## Replication factor C subunit 1 (NCU06767), Neurospora crassa

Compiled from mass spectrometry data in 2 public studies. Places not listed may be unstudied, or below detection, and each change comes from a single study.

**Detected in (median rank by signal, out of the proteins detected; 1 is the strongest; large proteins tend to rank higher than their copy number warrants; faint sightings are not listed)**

mycelium [no. 1700 of 3600 (1 study)]
cultured cells [no. 2100 of 3600 (1 study)]
conidia [no. 2300 of 3600 (1 study)]